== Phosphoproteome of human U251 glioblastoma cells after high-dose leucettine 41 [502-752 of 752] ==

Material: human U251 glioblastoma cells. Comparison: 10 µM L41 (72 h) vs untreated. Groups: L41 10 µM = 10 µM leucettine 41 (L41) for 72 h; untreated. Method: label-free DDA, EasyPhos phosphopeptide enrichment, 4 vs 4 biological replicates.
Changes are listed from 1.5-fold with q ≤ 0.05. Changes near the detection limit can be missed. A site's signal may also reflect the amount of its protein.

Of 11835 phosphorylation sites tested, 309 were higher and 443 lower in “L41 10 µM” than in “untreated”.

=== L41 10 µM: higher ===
- XRCC1 T257 [P18887]	1.6-fold, 4/4 agree
- MAP2 T1649 and/or S1653 [P11137]	1.6-fold, 4/4 agree
- YJU2B S362 [P13994]	1.6-fold, 4/4 agree
- RAD50 S635 [Q92878]	1.6-fold, 3/3 agree
- PGRMC2 S90 [O15173]	1.6-fold, 4/4 agree
- TOP2A S1247 [P11388]	1.6-fold, 4/4 agree
- LRRFIP1 S768 [Q32MZ4]	1.6-fold, 4/4 agree
- ESCO2 S29 [Q56NI9]	1.6-fold, 4/4 agree
- ARID5B S264 [Q14865]	1.6-fold, 4/4 agree
- WDHD1 S333 [O75717]	1.6-fold, 4/4 agree
- PRDM10 S141 [E9PRS0]	1.6-fold, 4/4 agree
- CENPT S47 [Q96BT3]	1.6-fold, 4/4 agree
- ZFHX4 S1533 [Q86UP3]	1.6-fold, 4/4 agree
- VIM S430 [P08670]	1.6-fold, 4/4 agree
- PRUNE2 S2866 [Q8WUY3]	1.6-fold, 4/4 agree
- IRF2BPL S662 [Q9H1B7]	1.6-fold, 4/4 agree
- ATAD2 S1221 [Q6PL18]	1.6-fold, 3/3 agree
- GLI3 S445 [P10071]	1.6-fold, 4/4 agree
- DAB2IP S747 [Q5VWQ8]	1.6-fold, 4/4 agree
- SRSF9 S204 [Q13242]	1.6-fold, 4/4 agree
- MAP2 S1790 [P11137]	1.6-fold, 4/4 agree
- PHACTR4 S464 [Q8IZ21]	1.6-fold, 4/4 agree
- ARHGAP35 S970 [Q9NRY4]	1.6-fold, 4/4 agree
- EPN1 S435 [Q9Y6I3]	1.6-fold, 4/4 agree
- ITCH S240 [Q96J02]	1.6-fold, 4/4 agree
- USP22 S237 [Q9UPT9]	1.6-fold, 4/4 agree
- TBC1D10B T148 [Q4KMP7]	1.6-fold, 4/4 agree
- SP100 S231 [P23497]	1.6-fold, 4/4 agree
- RAB32 S71 [Q13637]	1.6-fold, 4/4 agree
- MAP2 S1787 [P11137]	1.6-fold, 4/4 agree
- BAG6 S1117 [P46379]	1.6-fold, 4/4 agree
- MAGI3 S832 [Q5TCQ9]	1.6-fold, 3/3 agree
- MAP2K7 S35 [O14733]	1.5-fold, 4/4 agree
- MAP1B S1852 [P46821]	1.5-fold, 4/4 agree
- STIM1 S575 [Q13586]	1.5-fold, 4/4 agree
- NECTIN1 S422 [Q15223]	1.5-fold, 4/4 agree
- WDR44 S96 [Q5JSH3]	1.5-fold, 4/4 agree
- XRCC1 S266 [P18887]	1.5-fold, 4/4 agree
- CCDC9 S386 [Q9Y3X0]	1.5-fold, 4/4 agree
- PRPF40B S764 [Q6NWY9]	1.5-fold, 4/4 agree
- FAM64A S131 [I3L419]	1.5-fold, 4/4 agree
- IRF2BPL S659 [Q9H1B7]	1.5-fold, 4/4 agree
- PPP1R12C S427 [Q9BZL4]	1.5-fold, 4/4 agree
- TLE1 S286 [Q04724]	1.5-fold, 4/4 agree
- CIZ1 S350 [Q9ULV3]	1.5-fold, 4/4 agree
- NFIC S323 [P08651]	1.5-fold, 4/4 agree
- MCM2 S108 [P49736]	1.5-fold, 4/4 agree
- EPB41L2 S47 [O43491]	1.5-fold, 4/4 agree
- CCM2 S384 [Q9BSQ5]	1.5-fold, 4/4 agree
- UNK S385 [Q9C0B0]	1.5-fold, 4/4 agree
- CAPS S160 [Q13938]	1.5-fold, 4/4 agree
- SNRNP200 S225 [O75643]	1.5-fold, 4/4 agree
- VCL S579 [P18206]	1.5-fold, 4/4 agree
- CHD4 S1349 [Q14839]	1.5-fold, 4/4 agree
- ARHGEF40 S262 [Q8TER5]	1.5-fold, 4/4 agree
- TOP2A S1106 [P11388]	1.5-fold, 4/4 agree
- CDK1/CDK3 Y15 [P06493]	1.5-fold, 4/4 agree
- HSPB1 S15 [P04792]	1.5-fold, 4/4 agree
- TOPBP1 S888 [Q92547]	1.5-fold, 4/4 agree

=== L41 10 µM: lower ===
- EPHA2 T898 [P29317]	1.9-fold, 3/3 agree
- TANC2 S1442 [Q9HCD6]	1.9-fold, 2/2 agree
- NOLC1 S643 [Q14978]	1.9-fold, 4/4 agree
- CLIP1 S143 [P30622]	1.9-fold, 4/4 agree
- MAP1B S1427 [P46821]	1.9-fold, 4/4 agree
- DDX21 S173 [Q9NR30]	1.9-fold, 4/4 agree
- OTUD4 S557 [Q01804]	1.9-fold, 4/4 agree
- MARCKS S211 [P29966]	1.9-fold, 3/3 agree
- DNMBP T617 [Q6XZF7]	1.9-fold, 3/3 agree
- SPP1 S310 [P10451]	1.9-fold, 4/4 agree
- SLC1A3 S512 [P43003]	1.9-fold, 3/3 agree
- YAP1 T119 [P46937]	1.9-fold, 4/4 agree
- ZNF395 S449 [Q9H8N7]	1.9-fold, 4/4 agree
- EIF2S2 S2 [P20042]	1.9-fold, 4/4 agree
- TACC1 S44 [O75410]	1.9-fold, 4/4 agree
- LIMA1 S362 [Q9UHB6]	1.9-fold, 4/4 agree
- BICC1 S637 [Q9H694]	1.9-fold, 4/4 agree
- PTPN12 S689 [Q05209]	1.9-fold, 4/4 agree
- TANC2 S404 [Q9HCD6]	1.9-fold, 2/2 agree
- CTNNB1 S191 [P35222]	1.9-fold, 4/4 agree
- AKIRIN2 S18 [Q53H80]	1.9-fold, 4/4 agree
- NES S325 [P48681]	1.9-fold, 4/4 agree
- LSM14A S178 [Q8ND56]	1.9-fold, 4/4 agree
- ATP2B1 S1177 [P20020]	1.9-fold, 4/4 agree
- FAM53C S232 and/or S234 [Q9NYF3]	1.8-fold, 4/4 agree
- SNRK S351 [Q9NRH2]	1.8-fold, 4/4 agree
- CALD1 S724 [Q05682]	1.8-fold, 4/4 agree
- ZNF462 S2172 [Q96JM2]	1.8-fold, 3/3 agree
- POLR1G S285 [O15446]	1.8-fold, 4/4 agree
- FAM83G S127 [A6ND36]	1.8-fold, 4/4 agree
- MYBBP1A S1163 [Q9BQG0]	1.8-fold, 3/3 agree
- SLAIN2 S87 [Q9P270]	1.8-fold, 4/4 agree
- SCRIB S1581 [A0A0G2JNZ2]	1.8-fold, 3/3 agree
- HDGFL2 S634 [Q7Z4V5]	1.8-fold, 4/4 agree
- DSTN S3 [P60981]	1.8-fold, 4/4 agree
- GPN1 T340 [Q9HCN4]	1.8-fold, 4/4 agree
- TNS3 S1441 [Q68CZ2]	1.8-fold, 4/4 agree
- TMEM230 T25 [Q96A57]	1.8-fold, 4/4 agree
- SORBS2 S259 [O94875]	1.8-fold, 4/4 agree
- MICAL3 S1701 [Q7RTP6]	1.8-fold, 3/3 agree
- JADE1 S603 [Q6IE81]	1.8-fold, 3/3 agree
- IRS1 S531 [P35568]	1.8-fold, 4/4 agree
- GOLIM4 S583 [O00461]	1.8-fold, 4/4 agree
- EIF2S2 T111 [P20042]	1.8-fold, 4/4 agree
- ANKLE2 S662 [Q86XL3]	1.8-fold, 4/4 agree
- EPHA2 S570 [P29317]	1.8-fold, 4/4 agree
- PTPRZ1 S2055 [P23471]	1.8-fold, 4/4 agree
- JMJD1C S470 [A0A1W2PNZ9]	1.8-fold, 3/3 agree
- MAP7D1 S548 [Q3KQU3]	1.8-fold, 4/4 agree
- NES S548 [P48681]	1.8-fold, 4/4 agree
- TNS3 S1154 [Q68CZ2]	1.8-fold, 4/4 agree
- WARS1 S467 [P23381]	1.8-fold, 2/2 agree
- IFFO2 S333 [Q5TF58]	1.8-fold, 3/3 agree
- HUWE1 S1395 [Q7Z6Z7]	1.8-fold, 4/4 agree
- TNS3 S660 [Q68CZ2]	1.8-fold, 4/4 agree
- ANKRD27 S962 [Q96NW4]	1.8-fold, 3/3 agree
- CAD S1859 [P27708]	1.8-fold, 4/4 agree
- CLUH S664 [O75153]	1.8-fold, 4/4 agree
- TPMT S14 [P51580]	1.8-fold, 4/4 agree
- OPHN1 S652 [O60890]	1.8-fold, 4/4 agree
- MARF1 S760 [Q9Y4F3]	1.8-fold, 4/4 agree
- PAK2 T143 [Q13177]	1.8-fold, 4/4 agree
- NES S1577 [P48681]	1.8-fold, 4/4 agree
- ULK1 S638 [O75385]	1.8-fold, 4/4 agree
- THRAP3 S315 [Q9Y2W1]	1.8-fold, 4/4 agree
- JPH1 S475 and/or S478 [Q9HDC5]	1.8-fold, 4/4 agree
- HIRIP3 T84 [Q9BW71]	1.8-fold, 4/4 agree
- DCBLD2 S724 [Q96PD2]	1.8-fold, 4/4 agree
- KIZ S317 and/or S321 [Q2M2Z5]	1.8-fold, 4/4 agree
- PPP1R13L S268 [Q8WUF5]	1.7-fold, 3/3 agree
- ABLIM1 S435 [O14639]	1.7-fold, 3/3 agree
- ZC3H4 S904 [Q9UPT8]	1.7-fold, 3/3 agree
- SLTM S553 [Q9NWH9]	1.7-fold, 4/4 agree
- EMD S8 [P50402]	1.7-fold, 4/4 agree
- LIMA1 S490 [Q9UHB6]	1.7-fold, 2/2 agree
- F2R S418 [P25116]	1.7-fold, 4/4 agree
- DCBLD2 S727 [Q96PD2]	1.7-fold, 4/4 agree
- PKP4 S273 [Q99569]	1.7-fold, 4/4 agree
- CALD1 T730 [Q05682]	1.7-fold, 4/4 agree
- MAGI1 S1361 [Q96QZ7]	1.7-fold, 4/4 agree
- HNRNPUL2 S655 [Q1KMD3]	1.7-fold, 4/4 agree
- SH3PXD2A S520 and/or S523 [H0Y507]	1.7-fold, 4/4 agree
- GPRASP2 S328 and/or S330 [Q96D09]	1.7-fold, 4/4 agree
- MAST2 S290 [Q6P0Q8]	1.7-fold, 3/3 agree
- NPM1 S4 [P06748]	1.7-fold, 4/4 agree
- KANK1 S325 [Q14678]	1.7-fold, 4/4 agree
- ATXN2 S466 [Q99700]	1.7-fold, 2/2 agree
- MAP7D1 S544 [Q3KQU3]	1.7-fold, 4/4 agree
- EPRS1 S882 [P07814]	1.7-fold, 2/2 agree
- RASAL2 S864 [Q9UJF2]	1.7-fold, 4/4 agree
- LATS1 T246 [O95835]	1.7-fold, 3/3 agree
- GOLM1 S309 [Q8NBJ4]	1.7-fold, 4/4 agree
- RASSF8 S387 [Q8NHQ8]	1.7-fold, 3/3 agree
- UQCRC1 S107 [P31930]	1.7-fold, 4/4 agree
- ATP2B1 S1155 [P20020]	1.7-fold, 4/4 agree
- CLN6 S31 [Q9NWW5]	1.7-fold, 4/4 agree
- PDE1C S148 [Q14123]	1.7-fold, 2/2 agree
- EHBP1 S964 [Q8NDI1]	1.7-fold, 4/4 agree
- DCLK1 S352 [O15075]	1.7-fold, 3/3 agree
- BCAR3 S370 [O75815]	1.7-fold, 4/4 agree
- MIA2 S1243 [Q96PC5]	1.7-fold, 4/4 agree
- FAM83G S356 [A6ND36]	1.7-fold, 4/4 agree
- FLNB S2107 [O75369]	1.7-fold, 2/2 agree
- MAP4K4 S800 [O95819]	1.7-fold, 4/4 agree
- ABCC3 S911 [O15438]	1.7-fold, 4/4 agree
- PLS3 S293 [P13797]	1.7-fold, 4/4 agree
- RABGAP1 T996 [Q9Y3P9]	1.7-fold, 4/4 agree
- FXR1 S587 [P51114]	1.7-fold, 4/4 agree
- ARHGAP12 S240 [Q8IWW6]	1.7-fold, 3/3 agree
- MYBBP1A S1290 [Q9BQG0]	1.7-fold, 2/2 agree
- ADD1 S12 [P35611]	1.7-fold, 4/4 agree
- NDRG1 T328 [Q92597]	1.7-fold, 4/4 agree
- TOMM34 S186 [Q15785]	1.7-fold, 4/4 agree
- LARP1 S631 [Q6PKG0]	1.7-fold, 4/4 agree
- RGPD4/GCC2/RGPD5 S1743 [Q7Z3J3]	1.7-fold, 4/4 agree
- RGS3 S806 [P49796]	1.7-fold, 3/3 agree
- MEX3C S537 and/or T541 [Q5U5Q3]	1.7-fold, 4/4 agree
- CHMP2B S199 [Q9UQN3]	1.7-fold, 4/4 agree
- CHAMP1 S633 [Q96JM3]	1.7-fold, 3/3 agree
- SCARF2 S710 and/or S718 [A0A096LNX8]	1.7-fold, 4/4 agree
- STK17A S28 [Q9UEE5]	1.7-fold, 4/4 agree
- TNS3 S732 [Q68CZ2]	1.7-fold, 3/3 agree
- PKM S249 [P14618]	1.7-fold, 4/4 agree
- ATG9A S18 [Q7Z3C6]	1.7-fold, 4/4 agree
- DTX3L S539 [Q8TDB6]	1.6-fold, 4/4 agree
- AKAP12 S568 [Q02952]	1.6-fold, 4/4 agree
- CDK16 S110 [Q00536]	1.6-fold, 4/4 agree
- RANBP2/RGPD4/RGPD5 S2462 [P49792]	1.6-fold, 4/4 agree
- RAB34 S13 [A0A1C7CYW6]	1.6-fold, 4/4 agree
- MAP7D1 S93 and/or T97 [Q3KQU3]	1.6-fold, 3/3 agree
- ARHGAP32 S952 [A7KAX9]	1.6-fold, 4/4 agree
- CTDP1 S740 [Q9Y5B0]	1.6-fold, 4/4 agree
- LARP1 S627 [Q6PKG0]	1.6-fold, 4/4 agree
- DDX21 S89 [Q9NR30]	1.6-fold, 4/4 agree
- SLC35C2 S335 [Q9NQQ7]	1.6-fold, 4/4 agree
- SEC31A S532 [O94979]	1.6-fold, 4/4 agree
- NOLC1 T607 [Q14978]	1.6-fold, 4/4 agree
- SLC16A3 S436 [O15427]	1.6-fold, 4/4 agree
- TMOD3 S25 [Q9NYL9]	1.6-fold, 4/4 agree
- TRIO S2429 [O75962]	1.6-fold, 3/3 agree
- RPTOR S859 [Q8N122]	1.6-fold, 3/3 agree
- RBM12B S562 [Q8IXT5]	1.6-fold, 4/4 agree
- TGFB1I1 S143 [O43294]	1.6-fold, 3/3 agree
- MEPCE T213 [Q7L2J0]	1.6-fold, 4/4 agree
- THRAP3 S406 and/or S408 [Q9Y2W1]	1.6-fold, 4/4 agree
- TNKS1BP1 S1545 [Q9C0C2]	1.6-fold, 4/4 agree
- NOL8 S1082 and/or S1083 and/or S1084 [Q76FK4]	1.6-fold, 4/4 agree
- NES S905 [P48681]	1.6-fold, 4/4 agree
- HIRIP3 S87 [Q9BW71]	1.6-fold, 4/4 agree
- PDLIM5 S313 [Q96HC4]	1.6-fold, 4/4 agree
- DDX21 S121 [Q9NR30]	1.6-fold, 4/4 agree
- EHBP1 S710 [Q8NDI1]	1.6-fold, 4/4 agree
- AKAP12 S783 [Q02952]	1.6-fold, 4/4 agree
- ZNF609 S578 [O15014]	1.6-fold, 4/4 agree
- NOLC1 T610 [Q14978]	1.6-fold, 4/4 agree
- LIMA1 S686 [Q9UHB6]	1.6-fold, 4/4 agree
- STK10 T952 [O94804]	1.6-fold, 4/4 agree
- CD2AP S458 [Q9Y5K6]	1.6-fold, 4/4 agree
- TGOLN2 S298 [O43493]	1.6-fold, 4/4 agree
- FOXK1 T436 [P85037]	1.6-fold, 4/4 agree
- MAP7D1 S113 [Q3KQU3]	1.6-fold, 4/4 agree
- AKIRIN2 S21 [Q53H80]	1.6-fold, 4/4 agree
- NES T315 [P48681]	1.6-fold, 4/4 agree
- DPH2 S488 [Q9BQC3]	1.6-fold, 2/2 agree
- CAV1 S37 [Q03135]	1.6-fold, 4/4 agree
- ZYX S344 [Q15942]	1.6-fold, 4/4 agree
- EGFR S1064 [P00533]	1.6-fold, 4/4 agree
- BAZ1A T731 [Q9NRL2]	1.6-fold, 4/4 agree
- DDX54 S75 [Q8TDD1]	1.5-fold, 4/4 agree
- ZYX T270 [Q15942]	1.5-fold, 4/4 agree
- DOCK10 S877 [Q96BY6]	1.5-fold, 4/4 agree
- RRP1B S513 [Q14684]	1.5-fold, 4/4 agree
- NOP56 S519 [O00567]	1.5-fold, 4/4 agree
- ATXN2 S772 [Q99700]	1.5-fold, 4/4 agree
- RBBP6 S960 [Q7Z6E9]	1.5-fold, 4/4 agree
- FAM234B S62 [A2RU67]	1.5-fold, 4/4 agree
- FNDC3B S208 [Q53EP0]	1.5-fold, 4/4 agree
- NOLC1 S538 [Q14978]	1.5-fold, 4/4 agree
- CAMSAP1 S722 [Q5T5Y3]	1.5-fold, 3/3 agree
- PPFIBP1 S579 [Q86W92]	1.5-fold, 4/4 agree
- SH3PXD2A S348 [H0Y507]	1.5-fold, 4/4 agree
- EIF4B S445 [P23588]	1.5-fold, 4/4 agree
- PHLDB1 S578 [Q86UU1]	1.5-fold, 4/4 agree
- RANBP2/RGPD4/RGPD5 T2458 [P49792]	1.5-fold, 4/4 agree
- SLC4A7 S242 [Q9Y6M7]	1.5-fold, 4/4 agree
- GRIP1 S953 [Q9Y3R0]	1.5-fold, 3/3 agree
- NCOA5 S381 [Q9HCD5]	1.5-fold, 4/4 agree
- RPS6 S236 [P62753]	1.5-fold, 4/4 agree
- RPS6 S240 [P62753]	1.5-fold, 4/4 agree
- TNS3 Y354 [Q68CZ2]	1.5-fold, 4/4 agree
- RLIM S228 and/or S230 [Q9NVW2]	1.5-fold, 4/4 agree
- MAP4K4 S639 [O95819]	1.5-fold, 4/4 agree